protein-tyrosine-phosphatase (Ptprm), Rattus norvegicus

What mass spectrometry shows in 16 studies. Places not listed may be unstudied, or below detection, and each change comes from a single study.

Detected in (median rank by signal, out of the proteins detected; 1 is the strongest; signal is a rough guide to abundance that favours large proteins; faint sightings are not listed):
spinal cord | #1900 of 7100 (1 study)
lung | #2300 of 7600 (2 studies, 2100 to 2500)
heart left ventricle | #1800 of 3300 (2 studies, 1400 to 2200)
cardiomyocytes | #2300 of 5500 (1 study)
heart | #2700 of 6400 (3 studies, 2200 to 2900)
left ventricle | #2800 of 5400 (1 study)
left atrium | #3000 of 5600 (1 study)
right atrium | #3000 of 5700 (1 study)
right ventricle | #2900 of 5300 (1 study)
cerebellum molecular layer | #3500 of 5100 (1 study)
kidney | #4400 of 7600 (2 studies, 4400 to 4500)
neurointermediate lobe of pituitary | #4400 of 7400 (2 studies, 4200 to 4600)
bone marrow mesenchymal stromal cells | #4700 of 7300 (1 study)

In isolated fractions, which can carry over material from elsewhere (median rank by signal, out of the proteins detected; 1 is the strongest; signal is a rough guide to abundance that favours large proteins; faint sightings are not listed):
L6 myoblasts, membranes | #880 of 6200 (1 study)

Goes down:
membrane-enriched fraction of rat L6 myoblast cell line differentiated into myotubes; 1 day of differentiation vs undifferentiated myoblasts: 1.3× (n=3)
membrane-enriched fraction of rat L6 myoblast cell line differentiated into myotubes; 3 days of differentiation vs undifferentiated myoblasts: 1.4× (n=3)
membrane-enriched fraction of rat L6 myoblast cell line differentiated into myotubes; 7-day myotubes vs undifferentiated myoblasts: 1.9× (n=3)

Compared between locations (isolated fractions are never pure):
Rattus norvegicus; lung vs kidney: 2.4× higher (n=4)